Sus scrofa Zinc finger protein 22 (ZNF22)

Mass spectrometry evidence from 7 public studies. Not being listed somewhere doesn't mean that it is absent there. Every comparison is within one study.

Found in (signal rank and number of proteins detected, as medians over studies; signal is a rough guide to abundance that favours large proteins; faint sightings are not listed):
lung; #510 of 920 (1 study)
peripheral blood mononuclear cells; #1000 of 2800 (1 study)
kidney; #2300 of 3300 (1 study)
lung; #3100 of 6100 (1 study)
jejunum; #2400 of 3500 (1 study)
granulosa cells; #3000 of 4300 (1 study)
anterior pituitary cells; #4300 of 6400 (1 study)